# Glycine max LOC100802236 (Calnexin homolog)

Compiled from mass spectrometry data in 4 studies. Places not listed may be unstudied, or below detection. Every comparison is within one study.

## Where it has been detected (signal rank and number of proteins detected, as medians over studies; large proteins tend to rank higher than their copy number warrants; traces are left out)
radicle; no. 240 of 3100 (1 study)
root; no. 1100 of 5500 (1 study)
tofu; no. 640 of 1300 (1 study)
leaf; no. 830 of 1900 (1 study)